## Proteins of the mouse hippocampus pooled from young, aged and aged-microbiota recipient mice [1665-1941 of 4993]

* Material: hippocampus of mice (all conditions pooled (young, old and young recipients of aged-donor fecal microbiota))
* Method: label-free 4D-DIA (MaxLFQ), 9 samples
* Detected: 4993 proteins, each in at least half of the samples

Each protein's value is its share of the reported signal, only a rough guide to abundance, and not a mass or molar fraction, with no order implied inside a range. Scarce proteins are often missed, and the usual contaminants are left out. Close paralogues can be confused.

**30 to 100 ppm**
* sn-1-specific diacylglycerol lipase ABHD11 (Abhd11)
* Medium-chain specific acyl-CoA dehydrogenase, mitochondrial (Acadm)
* Short-chain specific acyl-CoA dehydrogenase, mitochondrial (Acads)
* Aggrecan core protein (Acan)
* Acyl-CoA-binding domain-containing protein 6 (Acbd6)
* Acyl-coenzyme A thioesterase 11 (Acot11)
* Actin-related protein 10 (Actr10)
* Arf-GAP with GTPase, ANK repeat and PH domain-containing protein 2 (Agap2)
* Adenylate kinase 2, mitochondrial (Ak2)
* RAC-beta serine/threonine-protein kinase (Akt2)
* Aldehyde dehydrogenase 1A1 (Aldh1a1)
* AP-3 complex subunit sigma-2 (Ap3s2)
* Apoptosis inhibitor 5 (Api5)
* MICOS complex subunit Mic27 (Apool)
* DCC-interacting protein 13-beta (Appl2)
* Rho GTPase-activating protein 32 (Arhgap32)
* Armadillo repeat-containing X-linked protein 3 (Armcx3)
* cAMP-regulated phosphoprotein 19 (Arpp19)
* Beta-arrestin-1 (Arrb1)
* Astrotactin-1 (Astn1)
* Ubiquitin-like-conjugating enzyme ATG3 (Atg3)
* Sodium/potassium-transporting ATPase subunit beta-3 (Atp1b3)
* ATPase inhibitor, mitochondrial (Atp5if1)
* Ataxin-2-like protein (Atxn2l)
* BRISC and BRCA1-A complex member 2 (Babam2)
* 2-oxoisovalerate dehydrogenase subunit alpha, mitochondrial (Bckdha)
* Breakpoint cluster region protein (Bcr)
* Brain-enriched guanylate kinase-associated protein (Begain)
* Bleomycin hydrolase (Blmh)
* Biliverdin reductase A (Blvra)
* BolA-like protein 1 (Bola1)
* Mitotic checkpoint protein BUB3 (Bub3)
* eIF5-mimic protein 2 (Bzw1)
* Complement C1q subcomponent subunit B (C1qb)
* C2 domain-containing protein 5 (C2cd5)
* Voltage-dependent P/Q-type calcium channel subunit alpha-1A (Cacna1a)
* Voltage-dependent N-type calcium channel subunit alpha-1B (Cacna1b)
* Voltage-dependent L-type calcium channel subunit beta-1 (Cacnb1)
* Voltage-dependent L-type calcium channel subunit beta-4 (Cacnb4)
* Calumenin (Calu)
* Calpain-5 (Capn5)
* Cell cycle and apoptosis regulator protein 2 (Ccar2)
* Coiled-coil domain-containing protein 127 (Ccdc127)
* Serine/threonine-protein kinase MRCK beta (Cdc42bpb)
* Centrosomal protein of 170 kDa (Cep170)
* Neural cell adhesion molecule L1-like protein (Chl1)
* Charged multivesicular body protein 4b (Chmp4b)
* Creatine kinase M-type (Ckm)
* Clathrin interactor 1 (Clint1)
* CAP-Gly domain-containing linker protein 2 (Clip2)
* Clavesin-1 (Clvs1)
* Cytochrome c oxidase assembly factor 3 homolog, mitochondrial (Coa3)
* COMM domain-containing protein 2 (Commd2)
* Coatomer subunit alpha (Copa)
* Coatomer subunit beta (Copb1)
* Coatomer subunit gamma-1 (Copg1)
* Complement component receptor 1-like protein (Cr1l)
* Casein kinase I isoform delta (Csnk1d)
* CXXC motif containing zinc binding protein (Czib)
* Dystroglycan 1 (Dag1)
* m7GpppX diphosphatase (Dcps)
* Dynactin subunit 4 (Dctn4)
* Protein DDI1 homolog 2 (Ddi2)
* Protein DEK (Dek)
* Diacylglycerol kinase eta (Dgkh)
* Dihydroorotate dehydrogenase (quinone), mitochondrial (Dhodh)
* ATP-dependent RNA helicase DHX15 (Dhx15)
* Disks large-associated protein 4 (Dlgap4)
* Dystrophin (Dmd)
* Dystrophia myotonica WD repeat-containing protein (Dmwd)
* DnaJ homolog subfamily B member 1 (Dnajb1)
* DnaJ homolog subfamily B member 11 (Dnajb11)
* Enoyl-CoA delta isomerase 2 (Eci2)
* Protein EFR3 homolog B (Efr3b)
* Eukaryotic translation initiation factor 1A, X-chromosomal (Eif1ax)
* Eukaryotic translation initiation factor 2 subunit 2 (Eif2s2)
* Eukaryotic translation initiation factor 3 subunit B (Eif3b)
* Eukaryotic translation initiation factor 3 subunit C (Eif3c)
* Eukaryotic translation initiation factor 3 subunit E (Eif3e)
* Eukaryotic translation initiation factor 3 subunit G (Eif3g)
* Eukaryotic translation initiation factor 3 subunit I (Eif3i)
* Eukaryotic translation initiation factor 3 subunit L (Eif3l)
* Eukaryotic translation initiation factor 4 gamma 2 (Eif4g2)
* Engulfment and cell motility protein 2 (Elmo2)
* Elongator complex protein 1 (Elp1)
* ER membrane protein complex subunit 1 (Emc1)
* Emerin (Emd)
* Echinoderm microtubule-associated protein-like 1 (Eml1)
* Echinoderm microtubule-associated protein-like 2 (Eml2)
* Echinoderm microtubule-associated protein-like 4 (Eml4)
* EPM2A-interacting protein 1 (Epm2aip1)
* Bifunctional glutamate/proline--tRNA ligase (Eprs1)
* Ena/VASP-like protein (Evl)
* Exocyst complex component 8 (Exoc8)
* Protein FAM177A1 (Fam177a1)
* Protein FAM210A (Fam210a)
* Protein FAM98A (Fam98a)
* Phenylalanine--tRNA ligase alpha subunit (Farsa)
* Four and a half LIM domains protein 2 (Fhl2)
* Peptidyl-prolyl cis-trans isomerase FKBP5 (Fkbp5)
* FUN14 domain-containing protein 2 (Fundc2)
* RNA-binding protein FUS (Fus)
* Glucose-6-phosphate 1-dehydrogenase X (G6pdx)
* Gamma-aminobutyric acid type B receptor subunit 2 (Gabbr2)
* Galactokinase (Galk1)
* GTPase-activating protein and VPS9 domain-containing protein 1 (Gapvd1)
* Growth arrest-specific protein 7 (Gas7)
* Non-lysosomal glucosylceramidase (Gba2)
* 2-amino-3-ketobutyrate coenzyme A ligase, mitochondrial (Gcat)
* GDP-L-fucose synthase (Gfus)
* Golgi apparatus protein 1 (Glg1)
* GMP reductase 1 (Gmpr)
* Glucosamine-6-phosphate deaminase 1 (Gnpda1)
* Golgi-associated PDZ and coiled-coil motif-containing protein (Gopc)
* Alanine aminotransferase 1 (Gpt)
* Metabotropic glutamate receptor 7 (Grm7)
* Glutathione synthetase (Gss)
* Protein deacetylase HDAC6 (Hdac6)
* Vigilin (Hdlbp)
* Adenosine 5'-monophosphoramidase HINT2 (Hint2)
* High mobility group protein B1 (Hmgb1)
* Histamine N-methyltransferase (Hnmt)
* Heterogeneous nuclear ribonucleoprotein H (Hnrnph1)
* Homer protein homolog 2 (Homer2)
* 11-beta-hydroxysteroid dehydrogenase 1 (Hsd11b1)
* Estradiol 17-beta-dehydrogenase 11 (Hsd17b11)
* Basement membrane-specific heparan sulfate proteoglycan core protein (Hspg2)
* E3 ubiquitin-protein ligase HUWE1 (Huwe1)
* Hyccin 2 (Hycc2)
* Isoleucine--tRNA ligase, cytoplasmic (Iars1)
* Iron-sulfur cluster assembly factor IBA57, mitochondrial (Iba57)
* Interleukin enhancer-binding factor 3 (Ilf3)
* Iron-sulfur cluster assembly enzyme ISCU (Iscu)
* Integrin beta-8 (Itgb8)
* Integral membrane protein 2C (Itm2c)
* Inositol 1,4,5-trisphosphate-gated calcium channel ITPR1 (Itpr1)
* ATP-sensitive inward rectifier potassium channel 10 (Kcnj10)
* Laminin subunit beta-2 (Lamb2)
* Ragulator complex protein LAMTOR1 (Lamtor1)
* Leucine--tRNA ligase, cytoplasmic (Lars1)
* LIM domain-containing protein 2 (Limd2)
* Protein ERGIC-53 (Lman1)
* Lamin-B1 (Lmnb1)
* Leucine-rich repeat-containing protein 57 (Lrrc57)
* ADP-ribose glycohydrolase MACROD1 (Macrod1)
* Core histone macro-H2A.2 (Macroh2a2)
* Membrane-associated guanylate kinase, WW and PDZ domain-containing protein 2 (Magi2)
* Ensconsin (Map7)
* MAP7 domain-containing protein 2 (Map7d2)
* Acyl-coenzyme A thioesterase MBLAC2 (Mblac2)
* LRP chaperone MESD (Mesd)
* Target of rapamycin complex subunit LST8 (Mlst8)
* Methylmalonyl-CoA mutase, mitochondrial (Mmut)
* Mannose-6-phosphate isomerase (Mpi)
* S-methyl-5'-thioadenosine phosphorylase (Mtap)
* Phosphatidylinositol-3-phosphate phosphatase MTMR1 (Mtmr1)
* Murinoglobulin-1 (Mug1)
* Myosin light chain 1/3, skeletal muscle isoform (Myl1)
* Unconventional myosin-VI (Myo6)
* N-alpha-acetyltransferase 15, NatA auxiliary subunit (Naa15)
* NADH dehydrogenase [ubiquinone] 1 alpha subcomplex assembly factor 2 (Ndufaf2)
* Nectin-1 (Nectin1)
* E3 ubiquitin-protein ligase NEDD4 (Nedd4)
* E3 ubiquitin-protein ligase NEDD4-like (Nedd4l)
* Protein NipSnap homolog 3B (Nipsnap3b)
* Neurolysin, mitochondrial (Nln)
* BOS complex subunit NOMO1 (Nomo1)
* Nuclear receptor-binding protein 2 (Nrbp2)
* NMDA receptor synaptonuclear signaling and neuronal migration factor (Nsmf)
* Nucleobindin-2 (Nucb2)
* ADP-sugar pyrophosphatase (Nudt5)
* Protein O-GlcNAcase (Oga)
* 5-oxoprolinase (Oplah)
* Protein OSCP1 (Oscp1)
* Protein-arginine deiminase type-2 (Padi2)
* Palladin (Palld)
* Protein disulfide-isomerase A4 (Pdia4)
* [Pyruvate dehydrogenase (acetyl-transferring)] kinase isozyme 2, mitochondrial (Pdk2)
* Xaa-Pro dipeptidase (Pepd)
* PiggyBac transposable element-derived protein 5 (Pgbd5)
* Pleckstrin homology-like domain family B member 1 (Phldb1)
* Phosphatidylinositol-binding clathrin assembly protein (Picalm)
* Phosphoinositide 3-kinase regulatory subunit 4 (Pik3r4)
* Phosphatidylinositol 5-phosphate 4-kinase type-2 gamma (Pip4k2c)
* Membrane-associated phosphatidylinositol transfer protein 2 (Pitpnm2)
* Putative phospholipase B-like 2 (Plbd2)
* Inactive phospholipase C-like protein 1 (Plcl1)
* Plexin-B1 (Plxnb1)
* Prolyl endopeptidase (Prep)
* 5'-AMP-activated protein kinase subunit gamma-2 (Prkag2)
* Protein PRRC2A (Prrc2a)
* Protein prune homolog 2 (Prune2)
* PH and SEC7 domain-containing protein 1 (Psd)
* Proteasome subunit alpha type-2 (Psma2)
* Proteasome subunit beta type-7 (Psmb7)
* 26S proteasome non-ATPase regulatory subunit 4 (Psmd4)
* Proteasome inhibitor PI31 subunit (Psmf1)
* Tyrosine-protein phosphatase non-receptor type 23 (Ptpn23)
* Receptor-type tyrosine-protein phosphatase alpha (Ptpra)
* KH domain-containing RNA-binding protein QKI (Qki)
* Ras-related protein Rab-33A (Rab33a)
* Ras-related protein Rab-33B (Rab33b)
* Ras-related protein Rab-4A (Rab4a)
* Ras-related protein Rab-4B (Rab4b)
* Rab GTPase-activating protein 1 (Rabgap1)
* Rap1 GTPase-activating protein 1 (Rap1gap)
* Receptor expression-enhancing protein 2 (Reep2)
* Raftlin-2 (Rftn2)
* RAB7A-interacting MON1-CCZ1 complex subunit 1 (Rimoc1)
* Roundabout homolog 2 (Robo2)
* Large ribosomal subunit protein eL14 (Rpl14)
* Large ribosomal subunit protein eL18 (Rpl18)
* Large ribosomal subunit protein eL20 (Rpl18a)
* Large ribosomal subunit protein eL21 (Rpl21)
* Large ribosomal subunit protein uL18 (Rpl5)
* Large ribosomal subunit protein eL8 (Rpl7a)
* Ras-related GTP-binding protein A (Rraga)
* RNA transcription, translation and transport factor protein (RTRAF)
* RWD domain-containing protein 1 (Rwdd1)
* Ribosome maturation protein SBDS (Sbds)
* Scrapie-responsive protein 1 (Scrg1)
* Stromal cell-derived factor 2-like protein 1 (Sdf2l1)
* Vesicle-trafficking protein SEC22b (Sec22b)
* Serpin B6 (Serpinb6)
* Splicing factor 3B subunit 1 (Sf3b1)
* Splicing factor 3B subunit 3 (Sf3b3)
* Endophilin-B1 (Sh3glb1)
* Shiftless antiviral inhibitor of ribosomal frameshifting protein homolog (Shfl)
* Protein shisa-6 (Shisa6)
* Neutral amino acid transporter A (Slc1a4)
* Mitochondrial adenyl nucleotide antiporter SLC25A25 (Slc25a25)
* Long-chain fatty acid transport protein 4 (Slc27a4)
* Proton-coupled zinc antiporter SLC30A9, mitochondrial (Slc30a9)
* Protein-lysine N-trimethyltransferase SMYD5 (Smyd5)
* Staphylococcal nuclease domain-containing protein 1 (Snd1)
* U1 small nuclear ribonucleoprotein 70 kDa (Snrnp70)
* Sorting nexin-6 (Snx6)
* Sorbin and SH3 domain-containing protein 2 (Sorbs2)
* Cytospin-B (Specc1)
* Spectrin beta chain, erythrocytic (Sptb)
* SRSF protein kinase 2 (Srpk2)
* Serrate RNA effector molecule homolog (Srrt)
* STAM-binding protein (Stambp)
* E3 ubiquitin-protein ligase CHIP (Stub1)
* Succinate--CoA ligase [GDP-forming] subunit beta, mitochondrial (Suclg2)
* Sulfotransferase 4A1 (Sult4a1)
* ATP-dependent RNA helicase SUPV3L1, mitochondrial (Supv3l1)
* Translational activator of cytochrome c oxidase 1 (Taco1)
* Tectonin beta-propeller repeat-containing protein 1 (Tecpr1)
* Thyroid hormone receptor-associated protein 3 (Thrap3)
* Mitochondrial import inner membrane translocase subunit Tim10 B (Timm10b)
* Mitochondrial import inner membrane translocase subunit TIM44 (Timm44)
* Mitochondrial import inner membrane translocase subunit TIM50 (Timm50)
* Transmembrane protein 126A (Tmem126a)
* Transmembrane protein 43 (Tmem43)
* Thioredoxin-related transmembrane protein 4 (Tmx4)
* 182 kDa tankyrase-1-binding protein (Tnks1bp1)
* Transportin-2 (Tnpo2)
* Transportin-3 (Tnpo3)
* Tryptophan 5-hydroxylase 2 (Tph2)
* TNF receptor-associated factor 3 (Traf3)
* Heat shock protein 75 kDa, mitochondrial (Trap1)
* Trafficking protein particle complex subunit 5 (Trappc5)
* Triple functional domain protein (Trio)
* Tetratricopeptide repeat protein 1 (Ttc1)
* Tetratricopeptide repeat protein 9A (Ttc9)
* Tubulin gamma-1 chain (Tubg1)
* E3 ubiquitin-protein ligase UBR4 (Ubr4)
* Ubiquinol-cytochrome c reductase complex assembly factor 1 (Uqcc1)
* Ubiquitin carboxyl-terminal hydrolase 7 (Usp7)
* Vacuolar protein sorting-associated protein 29 (Vps29)
* Vacuolar protein sorting-associated protein 45 (Vps45)
* Vacuolar protein sorting-associated protein 53 homolog (Vps53)
* WD repeat-containing protein 13 (Wdr13)
* WD repeat domain phosphoinositide-interacting protein 2 (Wipi2)
* Serine/threonine-protein kinase WNK2 (Wnk2)
* BUB3-interacting and GLEBS motif-containing protein ZNF207 (Znf207)